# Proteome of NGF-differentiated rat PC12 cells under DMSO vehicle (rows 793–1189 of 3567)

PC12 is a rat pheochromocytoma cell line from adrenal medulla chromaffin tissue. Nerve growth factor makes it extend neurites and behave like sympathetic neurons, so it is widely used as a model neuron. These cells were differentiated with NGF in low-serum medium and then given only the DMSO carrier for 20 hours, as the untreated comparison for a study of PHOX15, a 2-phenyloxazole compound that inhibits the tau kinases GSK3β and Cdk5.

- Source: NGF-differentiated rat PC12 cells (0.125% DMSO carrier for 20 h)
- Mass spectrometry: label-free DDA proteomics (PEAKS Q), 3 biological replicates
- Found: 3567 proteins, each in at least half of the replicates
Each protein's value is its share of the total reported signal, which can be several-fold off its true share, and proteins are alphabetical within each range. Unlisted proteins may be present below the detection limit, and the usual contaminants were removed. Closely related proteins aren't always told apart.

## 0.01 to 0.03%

| gene | protein id |
| --- | --- |
| Aacs | Q9JMI1 |
| Abcd3 | P16970 |
| Abhd14b | Q6DGG1 |
| Acaca | P11497 |
| Acin1 | E9PST5 |
| Acox1 | P07872 |
| Acp1 | P41498 |
| Actl6a | Q4KM87 |
| Actr3b | F1LY09 |
| Acy1a | Q6AYS7 |
| Acy1b | Q6PTT0 |
| Add1 | Q63028 |
| Adrm1 | Q9JMB5 |
| Adss | D4AEP0 |
| Agl | D4AEH9 |
| Aimp2 | Q32PX2 |
| Aip | Q5FWY5 |
| Ak1 | P39069 |
| Aldh18a1 | D3ZIE9 |
| Alg2 | G3V6U3 |
| Alyref | D3ZXH7 |
| Ankfy1 | D4A1J6 |
| Anxa4 | P55260 |
| Ap2a1 | D3ZUY8 |
| Ap2m1 | P84092 |
| Ap3d1 | B5DFK6 |
| Ap3m1 | P53676 |
| Apeh | P13676 |
| Api5 | B1WC49 |
| Apool | Q5U1W6 |
| App | P08592 |
| Arhgap1 | D4A6C5 |
| Arl8b | Q66HA6 |
| Arpc1b | O88656 |
| Arpc2 | P85970 |
| Arpc5 | Q4KLF8 |
| Arpp19 | Q712U5 |
| Asl | P20673 |
| Atp1b3 | Q63377 |
| Atp2a1 | Q64578 |
| Atp5f1d | P35434 |
| Atp5mf | D3ZAF6 |
| Atp5mk | Q9JJW3 |
| Atp6v1c1 | Q5FVI6 |
| Atp6v1e2 | D3ZJ78 |
| Bag6 | Q6MG49 |
| Bin1 | O08839 |
| Bpnt1 | Q9Z1N4 |
| Btf3l4 | D4A3I4 |
| Bub3 | D4A567 |
| Cad | D4A8A0 |
| Cadps | Q62717 |
| Capn1 | P97571 |
| Ccdc47 | Q5U2X6 |
| Cdv3 | Q5XIM5 |
| Cdv3l1 | Q6QI67 |
| Celf3 | D4A916 |
| Cfl2 | M0RC65 |
| Chd3 | F1LPP8 |
| Chd4 | E9PU01 |
| Chordc1 | D4A4T9 |
| Chp1 | P61023 |
| Ciapin1 | Q5XID1 |
| Ckmt1 | P25809 |
| Clk2 | A0A0G2K5Q8 |
| Clpp | M0RAD5 |
| Clpx | Q5U2U0 |
| Cnbp | P62634 |
| Cnpy2 | A0JN30 |
| Comt | P22734 |
| Copb2 | O35142 |
| Cops4 | Q68FS2 |
| Cops5 | F7EUU4 |
| Cops8 | Q6P4Z9 |
| Coro1b | O89046 |
| Coro1c | G3V624 |
| Cox6a1 | P10818 |
| Cox6c2 | P11951 |
| Cplx2 | P84087 |
| Cpt1a | P32198 |
| Crabp1 | P62966 |
| Crk | Q63768 |
| Csnk2a1 | P19139 |
| Cttn | Q66HL2 |
| Cycs | P62898 |
| Dbn1 | Q07266 |
| Dbnl | Q9JHL4 |
| Dcakd | Q6AY55 |
| Dctn2 | Q6AYH5 |
| Ddx1 | Q641Y8 |
| Ddx19b | A0A0G2JZQ1 |
| Ddx39a | Q5U216 |
| Ddx42 | D4A031 |
| Ddx6 | D3ZD73 |
| Dek | Q6AXS3 |
| Dhcr7 | Q9Z2Z8 |
| Dhrs7 | D4A0T8 |
| Diablo | Q5RK17 |
| Dis3 | F7EPZ4 |
| Dld | Q6P6R2 |
| Dnaja1 | P63036 |
| Dnm1l | O35303 |
| Dpm1 | D4A8N1 |
| Dpp3 | O55096 |
| Dync1li1 | Q9QXU8 |
| Dync1li2 | Q62698 |
| Echs1 | P14604 |
| Eea1 | A0A0G2K051 |
| Eftud2 | F1LM66 |
| Eif2s2 | Q6P685 |
| Eif3e | Q641X8 |
| Eif3j | A0JPM9 |
| Eif3k | A0A0G2JU77 |
| Eif4a2 | Q5RKI1 |
| Eif4a3 | Q3B8Q2 |
| Eif5 | Q07205 |
| Eloc | P83941 |
| Emc1 | D4A994 |
| Emd | Q63190 |
| Eml4 | A0A0G2K2Z0 |
| Enah | A0A0G2K6I4 |
| Epcam | O55159 |
| Eps8l2 | F7DLY1 |
| Erp44 | Q5VLR5 |
| Esd | B0BNE5 |
| Esyt2 | D3ZJ32 |
| Ewsr1 | A0A140UHY3 |
| Farsb | Q68FT7 |
| Fen1 | Q5XIP6 |
| Fkbp10 | Q5U2V1 |
| Fkbp3 | G3V6L9 |
| Fkbp4 | Q9QVC8 |
| Flii | Q5RKI5 |
| Fubp3 | G3V829 |
| Gbe1 | A0A0G2JTB2 |
| Gclm | P48508 |
| Gcn1 | F1LRI5 |
| Gdap1l1 | B4F774 |
| Glb1 | D3ZUM4 |
| Gls | P13264 |
| Gmps | Q4V7C6 |
| Gnai2 | P04897 |
| Gnb1 | P54311 |
| Gng3 | G3V8K2 |
| Got1 | P13221 |
| Gprasp1 | Q920R4 |
| Grpel1 | P97576 |
| Gspt1 | Q6AYD5 |
| Gspt2 | A0A096MJE3 |
| Gstm5 | Q9Z1B2 |
| Hacd3 | D4ABI7 |
| Hars | Q4QQV4 |
| Hdgfl3 | Q923W4 |
| Hk1 | P05708 |
| Hm13 | A0A0G2K1Z9 |
| Hmgb3 | B0BN99 |
| Hmox2 | P23711 |
| Hnrnpr | Q566E4 |
| Hsd17b12 | Q6P7R8 |
| Hsd17b4 | P97852 |
| Hsd17b7 | Q62904 |
| Hspa4l | F7F2F3 |
| Hspb8 | Q9EPX0 |
| Iars | F1LS86 |
| Ide | P35559 |
| Ilf2 | Q7TP98 |
| Ilf3 | Q9JIL3 |
| Immt | A0A0G2JVH4 |
| Impa1 | P97697 |
| Ipo4 | D4A2D7 |
| Ipo7 | D4AE96 |
| Irf2bp2 | M0R9Z5 |
| Isyna1 | Q6AYK3 |
| Itga3 | D3ZQM3 |
| Ivd | P12007 |
| Jpt2 | Q5BK20 |
| Kb15 | A0A0G2JVA8 |
| Kyat1 | Q08415 |
| Lamp2 | P17046 |
| Lbr | O08984 |
| Letm1 | Q5XIN6 |
| Lman1 | Q62902 |
| Lman2 | B0BNG3 |
| LOC100359503 | A0A0A0MY14 |
| LOC100359600 | M0R7I0 |
| LOC100910308 | F8WFR8 |
| LOC100910575 | M0RCV0 |
| LOC100911132 | M0RDR7 |
| LOC102553099 | A0A0G2K1A0 |
| LOC103690005 | Q1RP74 |
| LOC103690015 | D3ZGN8 |
| LOC103690033 | A0A0G2JZH2 |
| LOC103690108 | D3ZKH0 |
| LOC108348062 | D3ZL77 |
| LOC108348180 | D4A7R0 |
| Lrpap1 | Q99068 |
| Macroh2a1 | Q02874 |
| Magoh | Q27W02 |
| Map2k1 | Q01986 |
| Mcm3 | D3ZFP4 |
| Mcm4 | G3V681 |
| Mcm5 | A0A0G2JY07 |
| Mdp1 | D4A4U3 |
| Me2 | A0A0G2K502 |
| Mesd | Q5U2R7 |
| Metap1 | D3ZE72 |
| Mgarp | D4A4W7 |
| Mri1 | Q5HZE4 |
| Mrpl12 | D3ZXF9 |
| Mt-co2 | P00406 |
| Mthfd1 | P27653 |
| Mtrex | D4AE49 |
| Mvd | Q62967 |
| Myef2 | A0A0G2K402 |
| Myh14 | F1LNF0 |
| Myo1c | Q63355 |
| Myo5a | Q9QYF3 |
| Nampt | Q80Z29 |
| Ndufa4 | B2RZD6 |
| Ndufb10 | D4A0T0 |
| Ndufs1 | Q66HF1 |
| Nenf | Q6IUR5 |
| Ngfr | P07174 |
| Nipsnap2 | Q5RK08 |
| Nipsnap3b | Q5M949 |
| Nmes1 | Q5RK28 |
| Nmral1 | D3ZDB9 |
| Nmt1 | Q8K1Q0 |
| Nnt | Q5BJZ3 |
| Nolc1 | P41777 |
| Npc2 | F7FJQ3 |
| Nrn1 | O08957 |
| Nudt21 | Q4KM65 |
| Numa1 | F7FF45 |
| Nup62 | P17955 |
| Oat | P04182 |
| Oga | Q8VIJ5 |
| Ogdh | Q5XI78 |
| Ostf1 | Q6P686 |
| Pafah1b2 | O35264 |
| Paics | P51583 |
| Pak2 | Q64303 |
| Parp1 | P27008 |
| Parp3 | Q5U2U3 |
| Pck2 | F1LQJ7 |
| Pcyox1 | Q99ML5 |
| Pdap1 | Q62785 |
| Pdha1 | P26284 |
| Pfdn4 | M0R5N4 |
| Pfdn5 | B5DFN4 |
| Pfkm | P47858 |
| Pfkp | P47860 |
| Pgam5 | Q562B5 |
| Pgm1 | P38652 |
| Pgm2 | F7FLB2 |
| Phgdh | O08651 |
| Pin1 | B0BNL2 |
| Pip4k2c | O88370 |
| Pir | Q5M827 |
| Plin3 | M0RA08 |
| Polr1c | Q5RJK9 |
| Pon2 | Q6AXM8 |
| Ppfia4 | F1M863 |
| Ppil3 | Q812D3 |
| Ppm1g | F1LNI5 |
| Ppp1cb | P62142 |
| Prep | O70196 |
| Prkar2a | P12368 |
| Prkra | Q4V8C7 |
| Prmt5 | D4A0E8 |
| Prrc1 | Q3T1I4 |
| Psat1 | E9PSV5 |
| Psma8 | F1M6I7 |
| Psmb2 | P40307 |
| Psmb5 | P28075 |
| Psmb6 | P28073 |
| Psmd7 | D4AEH3 |
| Psmd9 | Q9WTV5 |
| Psme3 | Q5FVM2 |
| Psmg3 | D3ZIU2 |
| Ptgr1 | P97584 |
| Ptma | P06302 |
| Ptpn11 | P41499 |
| Ptprn | Q63259 |
| Purb | Q68A21 |
| Pycr3 | Q5PQJ6 |
| Pygm | P09812 |
| Rab10 | P35281 |
| Rab2a | P05712 |
| Rab3c | P62824 |
| Rab5c | B0BNK1 |
| Rad23b | Q4KMA2 |
| Raly | E9PTI6 |
| Ranbp3 | M0RD63 |
| Ranbp6 | D4A634 |
| Rap1b | Q62636 |
| Rbbp4 | B5DFB2 |
| Rbm14 | M0R9Q1 |
| Rcn2 | Q62703 |
| Rexo2 | Q5U1X1 |
| RGD1563620 | D4A250 |
| Rhoc | B2RYP0 |
| Rhoq | Q9JJL4 |
| Rpl22l1 | B2RZD5 |
| Rpl29 | P25886 |
| Rpl37a | D4AAZ6 |
| Rps27 | Q71TY3 |
| Rtcb | Q6AYT3 |
| Rtraf | Q6QI16 |
| Ruvbl2 | G3V8T5 |
| Sacm1l | Q9ES21 |
| Sarnp | Q498U4 |
| Sccpdh | Q6AY30 |
| Scd2 | Q6P7B9 |
| Sdha | Q920L2 |
| Sec13 | Q5XFW8 |
| Sec23b | D3ZCT7 |
| Sec24c | B5DEG8 |
| Sec61a1 | P61621 |
| Sept8 | A0A0G2K7G7 |
| Septin11 | B3GNI6 |
| Septin8 | B0BNF1 |
| Septin9 | Q9QZR6 |
| Serbp1 | Q6AXS5 |
| Serpinb6b | F7F6T5 |
| Sf3a1 | D3ZQM0 |
| Sf3a2 | Q6AXT8 |
| Sf3b1 | G3V7T6 |
| Sfxn1 | Q63965 |
| Sh3bgrl3 | B2RZ27 |
| Shmt2 | Q5U3Z7 |
| Slc25a11 | P97700 |
| Slc25a12 | F1LX07 |
| Slc25a24 | B1WC67 |
| Slc27a4 | G3V7V3 |
| Slc3a2 | Q794F9 |
| Slk | O08815 |
| Snap91 | Q05140 |
| Snrnp200 | F1LNJ2 |
| Snrpa1 | D3ZZR5 |
| Snrpd1 | B2RZB7 |
| Snrpd2l | M0R8K2 |
| Snrpf | D4AAT4 |
| Snx3 | Q5U211 |
| Snx4 | E9PU13 |
| Snx6 | B5DEY8 |
| Spr | P18297 |
| Sptan1 | P16086 |
| Srrm2 | A0A0G2K2M9 |
| Srsf10 | Q4KM38 |
| Srsf6 | G3V6S8 |
| Srxn1 | Q7TP44 |
| Ssrp1 | Q04931 |
| Strap | Q5XIG8 |
| Stt3b | B2RYD7 |
| Stub1 | A6HD62 |
| Stxbp1 | P61765 |
| Suclg1 | P13086 |
| Sumo1 | Q5I0H3 |
| Supt16h | D4A4J0 |
| Surf4 | Q7TP91 |
| Tars1 | Q5XHY5 |
| Tbca | Q6PEC1 |
| Timm13 | P62076 |
| Timm50 | D3ZJX5 |
| Tln1 | G3V852 |
| Tm9sf2 | Q66HG5 |
| Tm9sf3 | D3ZUD8 |
| Tmed2 | Q63524 |
| Tmx4 | G3V912 |
| Tom1l2 | A0A0G2K9L2 |
| Tomm40 | Q75Q40 |
| Tomm70 | Q75Q39 |
| Top1mt | Q6IM78 |
| Tpp2 | Q64560 |
| Trap1 | Q5XHZ0 |
| Trmt6 | D3ZVK3 |
| Tsnax | Q9JHB5 |
| Tspan6 | B0BN20 |
| Ttll12 | D4A1Q9 |
| Tuba1a | P68370 |
| Twf1 | Q5RJR2 |
| Uba2 | F1LS72 |
| Ubap2l | E9PTR4 |
| Ube2z | Q3B7D1 |
| Ubqln2 | D4AA63 |
| Ufd1 | Q9ES53 |
| Umps | Q4QQS7 |
| Uqcrb | B2RYS2 |
| Usp5 | D3ZVQ0 |
| Vat1l | M0R3N4 |
| Vps26a | Q6AY86 |
| Vta1 | A0A096MKH2 |
| Xpnpep1 | O54975 |
| Xpo1 | Q80U96 |
| Ybx3 | Q62764 |
| Znrd2 | D3ZG88 |